Pleurotus ostreatus PLEOSDRAFT_1093313 Delta-aminolevulinic acid dehydratase

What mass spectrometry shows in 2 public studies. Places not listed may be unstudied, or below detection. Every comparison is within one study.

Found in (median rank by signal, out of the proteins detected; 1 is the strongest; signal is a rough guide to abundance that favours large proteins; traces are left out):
- cultured cells — #1100 of 3500 (2 studies)

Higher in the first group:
- xylose only vs glucose only as carbon source, in Pleurotus ostreatus mycelium grown in submerged culture: 1.7x (n=2)
- 30% glucose/70% xylose vs glucose only as carbon source, in Pleurotus ostreatus mycelium grown in submerged culture: 1.5x (n=2)